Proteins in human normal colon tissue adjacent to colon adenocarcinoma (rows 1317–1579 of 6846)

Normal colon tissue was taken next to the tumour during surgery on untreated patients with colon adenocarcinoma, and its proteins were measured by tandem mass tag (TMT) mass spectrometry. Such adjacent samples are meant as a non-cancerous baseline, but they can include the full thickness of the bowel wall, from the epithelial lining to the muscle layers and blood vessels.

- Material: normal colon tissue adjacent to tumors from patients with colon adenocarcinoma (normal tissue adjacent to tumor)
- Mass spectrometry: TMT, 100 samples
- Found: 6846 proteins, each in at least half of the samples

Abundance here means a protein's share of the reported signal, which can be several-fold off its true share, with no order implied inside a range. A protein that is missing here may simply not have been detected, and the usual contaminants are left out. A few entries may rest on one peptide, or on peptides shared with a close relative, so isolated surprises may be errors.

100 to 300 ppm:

| gene | description |
| --- | --- |
| ABCE1 | ATP-binding cassette sub-family E member 1 |
| ABRACL | Costars family protein ABRACL |
| ACIN1 | Apoptotic chromatin condensation inducer in the nucleus |
| ACOT9 | Acyl-coenzyme A thioesterase 9, mitochondrial |
| ACP1 | Low molecular weight phosphotyrosine protein phosphatase |
| ADAR | Double-stranded RNA-specific adenosine deaminase |
| ADRM1 | Proteasomal ubiquitin receptor ADRM1 |
| AGL | Glycogen debranching enzyme |
| AK4 | Adenylate kinase 4, mitochondrial |
| ALOX5AP | Arachidonate 5-lipoxygenase-activating protein |
| AOC1 | Diamine oxidase [copper-containing] |
| AP1B1 | AP-1 complex subunit beta-1 |
| AP2A1 | AP-2 complex subunit alpha-1 |
| AP2A2 | AP-2 complex subunit alpha-2 |
| AP2S1 | AP-2 complex subunit sigma |
| APPL1 | DCC-interacting protein 13-alpha |
| ASPH | Aspartyl/asparaginyl beta-hydroxylase |
| ATP5MK | ATP synthase F(0) complex subunit k, mitochondrial |
| AZGP1 | Zinc-alpha-2-glycoprotein |
| BASP1 | Brain acid soluble protein 1 |
| BCAS1 | Breast carcinoma-amplified sequence 1 |
| BPNT1 | 3'(2'),5'-bisphosphate nucleotidase 1 |
| BUB3 | Mitotic checkpoint protein BUB3 |
| CADM1 | Cell adhesion molecule 1 |
| CAV2 | Caveolin-2 |
| CCDC71L | Coiled-coil domain-containing protein 71L |
| CD2AP | CD2-associated protein |
| CD46 | Membrane cofactor protein |
| CDHR5 | Cadherin-related family member 5 |
| CDV3 | Protein CDV3 homolog |
| CHMP2B | Charged multivesicular body protein 2b |
| CISD2 | CDGSH iron-sulfur domain-containing protein 2 |
| CLDN3 | Claudin-3 |
| COPS3 | COP9 signalosome complex subunit 3 |
| COPS4 | COP9 signalosome complex subunit 4 |
| COPZ1 | Coatomer subunit zeta-1 |
| COQ9 | Ubiquinone biosynthesis protein COQ9, mitochondrial |
| CUL2 | Cullin-2 |
| CYB5B | Cytochrome b5 type B |
| CYBA | Cytochrome b-245 light chain |
| DCTN6 | Dynactin subunit 6 |
| DHRS7 | Dehydrogenase/reductase SDR family member 7 |
| DNPEP | Aspartyl aminopeptidase |
| DPP3 | Dipeptidyl peptidase 3 |
| ECHDC1 | Ethylmalonyl-CoA decarboxylase |
| EFTUD2 | 116 kDa U5 small nuclear ribonucleoprotein component |
| EHHADH | Peroxisomal bifunctional enzyme |
| EIF3K | Eukaryotic translation initiation factor 3 subunit K |
| EIF3M | Eukaryotic translation initiation factor 3 subunit M |
| EIF4G2 | Eukaryotic translation initiation factor 4 gamma 2 |
| ELOB | Elongin-B |
| ENO2 | Gamma-enolase |
| ENSG00000087460 |  |
| EPB41L3 | Band 4.1-like protein 3 |
| EPB42 | Protein 4.2 |
| ETF1 | Eukaryotic peptide chain release factor subunit 1 |
| ETFDH | Electron transfer flavoprotein-ubiquinone oxidoreductase, mitochondrial |
| FARSA | Phenylalanine--tRNA ligase alpha subunit |
| FBN2 | Fibrillin-2 |
| FKBP1A | Peptidyl-prolyl cis-trans isomerase FKBP1A |
| FN3KRP | Ketosamine-3-kinase |
| FNBP1L | Formin-binding protein 1-like |
| FNTA | Protein farnesyltransferase/geranylgeranyltransferase type-1 subunit alpha |
| GART | Trifunctional purine biosynthetic protein adenosine-3 |
| GCN1 | Stalled ribosome sensor GCN1 |
| GLG1 | Golgi apparatus protein 1 |
| GLRX | Glutaredoxin-1 |
| GLRX3 | Glutaredoxin-3 |
| GMPPA | Mannose-1-phosphate guanylyltransferase regulatory subunit alpha |
| GNB4 | Guanine nucleotide-binding protein subunit beta-4 |
| GOLM1 | Golgi membrane protein 1 |
| GSPT1 | Eukaryotic peptide chain release factor GTP-binding subunit ERF3A |
| HCLS1 | Hematopoietic lineage cell-specific protein |
| HLA-B | HLA class I histocompatibility antigen, B alpha chain |
| HSPH1 | Heat shock protein 105 kDa |
| IDH3B | Isocitrate dehydrogenase [NAD] subunit beta, mitochondrial |
| IGHV5-51 | Immunoglobulin heavy variable 5-51 |
| ILVBL | 2-hydroxyacyl-CoA lyase 2 |
| IMPDH2 | Inosine-5'-monophosphate dehydrogenase 2 |
| IPO5 | Importin-5 |
| IQGAP2 | Ras GTPase-activating-like protein IQGAP2 |
| ITGA3 | Integrin alpha-3 |
| ITGA7 | Integrin alpha-7 |
| LAMP2 | Lysosome-associated membrane glycoprotein 2 |
| LDB3 | LIM domain-binding protein 3 |
| LMO7 | LIM domain only protein 7 |
| LONP1 | Lon protease homolog, mitochondrial |
| LRG1 | Leucine-rich alpha-2-glycoprotein |
| LRP1 | Prolow-density lipoprotein receptor-related protein 1 |
| LRRC47 | Leucine-rich repeat-containing protein 47 |
| LSM6 | U6 snRNA-associated Sm-like protein LSm6 |
| LSM7 | U6 snRNA-associated Sm-like protein LSm7 |
| LSM8 | U6 snRNA-associated Sm-like protein LSm8 |
| LSP1 | Lymphocyte-specific protein 1 |
| MAGT1 | Dolichyl-diphosphooligosaccharide--protein glycosyltransferase subunit MAGT1 |
| MAP1S | Microtubule-associated protein 1S |
| MARCKSL1 | MARCKS-related protein |
| MARS1 | Methionine--tRNA ligase, cytoplasmic |
| MCCC2 | Methylcrotonoyl-CoA carboxylase beta chain, mitochondrial |
| MESD | LRP chaperone MESD |
| MOGS | Mannosyl-oligosaccharide glucosidase |
| MTDH | Protein LYRIC |
| MYADM | Myeloid-associated differentiation marker |
| NAP1L1 | Nucleosome assembly protein 1-like 1 |
| NCLN | BOS complex subunit NCLN |
| NDUFA12 | NADH dehydrogenase [ubiquinone] 1 alpha subcomplex subunit 12 |
| NDUFA2 | NADH dehydrogenase [ubiquinone] 1 alpha subcomplex subunit 2 |
| NDUFB7 | NADH dehydrogenase [ubiquinone] 1 beta subcomplex subunit 7 |
| NHERF1 | Na(+)/H(+) exchange regulatory cofactor NHE-RF1 |
| NIPSNAP1 | Protein NipSnap homolog 1 |
| NME1 | Nucleoside diphosphate kinase A |
| NOP56 | Nucleolar protein 56 |
| NUDC | Nuclear migration protein nudC |
| OPA1 | Dynamin-like GTPase OPA1, mitochondrial |
| ORM2 | Alpha-1-acid glycoprotein 2 |
| PABPC1 | Polyadenylate-binding protein 1 |
| PADI2 | Protein-arginine deiminase type-2 |
| PAFAH1B3 | Platelet-activating factor acetylhydrolase IB subunit alpha1 |
| PCCB | Propionyl-CoA carboxylase beta chain, mitochondrial |
| PDCD6 | Programmed cell death protein 6 |
| PEF1 | Peflin |
| PEPD | Xaa-Pro dipeptidase |
| PKP3 | Plakophilin-3 |
| POTEI | POTE ankyrin domain family member I |
| PPP1CA | Serine/threonine-protein phosphatase PP1-alpha catalytic subunit |
| PPP5C | Serine/threonine-protein phosphatase 5 |
| PRPF8 | Pre-mRNA-processing-splicing factor 8 |
| PSMD14 | 26S proteasome non-ATPase regulatory subunit 14 |
| PTGS1 | Prostaglandin G/H synthase 1 |
| PTPRC | Receptor-type tyrosine-protein phosphatase C |
| PUF60 | Poly(U)-binding-splicing factor PUF60 |
| PYGL | Glycogen phosphorylase, liver form |
| RAB18 | Ras-related protein Rab-18 |
| RAB27A | Ras-related protein Rab-27A |
| RANBP1 | Ran-specific GTPase-activating protein |
| RNASE2 | Non-secretory ribonuclease |
| RO60 | RNA-binding protein RO60 |
| RSL1D1 | Ribosomal L1 domain-containing protein 1 |
| S100A14 | Protein S100-A14 |
| SAMM50 | Sorting and assembly machinery component 50 homolog |
| SCAMP2 | Secretory carrier-associated membrane protein 2 |
| SCRN1 | Secernin-1 |
| SEPTIN11 | Septin-11 |
| SET | Protein SET |
| SETD7 | Histone-lysine N-methyltransferase SETD7 |
| SF1 | Splicing factor 1 |
| SF3A1 | Splicing factor 3A subunit 1 |
| SF3B1 | Splicing factor 3B subunit 1 |
| SLC39A7 | Zinc transporter SLC39A7 |
| SNRNP200 | U5 small nuclear ribonucleoprotein 200 kDa helicase |
| SNRPA | U1 small nuclear ribonucleoprotein A |
| SNX2 | Sorting nexin-2 |
| SPAG9 | C-Jun-amino-terminal kinase-interacting protein 4 |
| STAU1 | Double-stranded RNA-binding protein Staufen homolog 1 |
| STXBP2 | Syntaxin-binding protein 2 |
| SUGT1 | Protein SGT1 homolog |
| SUN2 | SUN domain-containing protein 2 |
| SUPT16H | FACT complex subunit SPT16 |
| SYNE2 | Nesprin-2 |
| TAX1BP3 | Tax1-binding protein 3 |
| TIMP3 | Metalloproteinase inhibitor 3 |
| TOMM5 | Mitochondrial import receptor subunit TOM5 homolog |
| TOP1 | DNA topoisomerase 1 |
| TPP2 | Tripeptidyl-peptidase 2 |
| TPPP | Tubulin polymerization-promoting protein |
| TRIM25 | E3 ubiquitin/ISG15 ligase TRIM25 |
| TSTD1 | Thiosulfate:glutathione sulfurtransferase |
| UBA6 | Ubiquitin-like modifier-activating enzyme 6 |
| UGGT1 | UDP-glucose:glycoprotein glucosyltransferase 1 |
| VPS4B | Vacuolar protein sorting-associated protein 4B |
| VWF | von Willebrand factor |
| XPNPEP1 | Xaa-Pro aminopeptidase 1 |

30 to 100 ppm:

| gene | protein name |
| --- | --- |
| ABHD10 | Palmitoyl-protein thioesterase ABHD10, mitochondrial |
| ACSS2 | Acetyl-coenzyme A synthetase, cytoplasmic |
| AFG3L2 | Mitochondrial inner membrane m-AAA protease component AFG3L2 |
| AKR7A3 | Aldo-keto reductase family 7 member A3 |
| ALDH5A1 | Succinate-semialdehyde dehydrogenase, mitochondrial |
| API5 | Apoptosis inhibitor 5 |
| APOBR | Apolipoprotein B receptor |
| APOD | Apolipoprotein D |
| ARF6 | ADP-ribosylation factor 6 |
| ARG1 | Arginase-1 |
| ATOX1 | Copper transport protein ATOX1 |
| BAG3 | BAG family molecular chaperone regulator 3 |
| BCAM | Basal cell adhesion molecule |
| BRK1 | Protein BRICK1 |
| C7 | Complement component C7 |
| CAB39 | Calcium-binding protein 39 |
| CAMK2G | Calcium/calmodulin-dependent protein kinase type II subunit gamma |
| CAPRIN1 | Caprin-1 |
| CARHSP1 | Calcium-regulated heat-stable protein 1 |
| CCDC6 | Coiled-coil domain-containing protein 6 |
| CHMP1A | Charged multivesicular body protein 1a |
| CHMP2A | Charged multivesicular body protein 2a |
| CLINT1 | Clathrin interactor 1 |
| CTBP1 | C-terminal-binding protein 1 |
| CTSA | Lysosomal protective protein |
| CUTA | Protein CutA |
| CYFIP1 | Cytoplasmic FMR1-interacting protein 1 |
| DBN1 | Drebrin |
| DDX47 | Probable ATP-dependent RNA helicase DDX47 |
| DNAAF1 | Dynein axonemal assembly factor 1 |
| EEA1 | Early endosome antigen 1 |
| EIF5A | Eukaryotic translation initiation factor 5A-1 |
| ENSG00000159403 |  |
| EPHX2 | Bifunctional epoxide hydrolase 2 |
| ERGIC1 | Endoplasmic reticulum-Golgi intermediate compartment protein 1 |
| GPX4 | Phospholipid hydroperoxide glutathione peroxidase GPX4 |
| HLA-C | HLA class I histocompatibility antigen, C alpha chain |
| HLA-DRB1 | HLA class II histocompatibility antigen, DRB1 beta chain |
| HTATIP2 | Protein HTATIP2 |
| IGLV8-61 | Immunoglobulin lambda variable 8-61 |
| ITGB2 | Integrin beta-2 |
| KGD4 | Alpha-ketoglutarate dehydrogenase component 4 |
| LRRFIP1 | Leucine-rich repeat flightless-interacting protein 1 |
| LZIC | Protein LZIC |
| MAP2K1 | Dual specificity mitogen-activated protein kinase kinase 1 |
| MATN2 | Matrilin-2 |
| MICOS13 | MICOS complex subunit MIC13 |
| MNDA | Myeloid cell nuclear differentiation antigen |
| MT-ATP6 | ATP synthase F(0) complex subunit a |
| MYO6 | Unconventional myosin-VI |
| NDUFB11 | NADH dehydrogenase [ubiquinone] 1 beta subcomplex subunit 11, mitochondrial |
| NDUFB8 | NADH dehydrogenase [ubiquinone] 1 beta subcomplex subunit 8, mitochondrial |
| NDUFB9 | NADH dehydrogenase [ubiquinone] 1 beta subcomplex subunit 9 |
| NFATC2 | Nuclear factor of activated T-cells, cytoplasmic 2 |
| NUP93 | Nuclear pore complex protein Nup93 |
| OSTF1 | Osteoclast-stimulating factor 1 |
| PDP1 | [Pyruvate dehydrogenase [acetyl-transferring]]-phosphatase 1, mitochondrial |
| PDXK | Pyridoxal kinase |
| PGAM5 | Serine/threonine-protein phosphatase PGAM5, mitochondrial |
| PITPNB | Phosphatidylinositol transfer protein beta isoform |
| PML | Protein PML |
| POTEJ | POTE ankyrin domain family member J |
| PSIP1 | PC4 and SFRS1-interacting protein |
| PTPN6 | Tyrosine-protein phosphatase non-receptor type 6 |
| RBM39 | RNA-binding protein 39 |
| RBM8A | RNA-binding protein 8A |
| RCSD1 | CapZ-interacting protein |
| SCARB2 | Lysosome membrane protein 2 |
| SFXN1 | Sideroflexin-1 |
| SIAE | Sialate O-acetylesterase |
| SLC16A1 | Monocarboxylate transporter 1 |
| SLC25A12 | Electrogenic aspartate/glutamate antiporter SLC25A12, mitochondrial |
| SMS | Spermine synthase |
| SPCS3 | Signal peptidase complex subunit 3 |
| SPTB | Spectrin beta chain, erythrocytic |
| SRRT | Serrate RNA effector molecule homolog |
| SRSF10 | Serine/arginine-rich splicing factor 10 |
| STX12 | Syntaxin-12 |
| STX4 | Syntaxin-4 |
| STX7 | Syntaxin-7 |
| TBL2 | Transducin beta-like protein 2 |
| TJP1 | Tight junction protein 1 |
| TM9SF3 | Transmembrane 9 superfamily member 3 |
| TOR1AIP1 | Torsin-1A-interacting protein 1 |
| TRIOBP | TRIO and F-actin-binding protein |
| TRMT11 | tRNA (guanine(10)-N(2))-methyltransferase TRMT11 |
| UBE2V2 | Ubiquitin-conjugating enzyme E2 variant 2 |
| UFC1 | Ubiquitin-fold modifier-conjugating enzyme 1 |
| UFL1 | E3 UFM1-protein ligase 1 |
| UQCR10 | Cytochrome b-c1 complex subunit 9 |
| VBP1 | Prefoldin subunit 3 |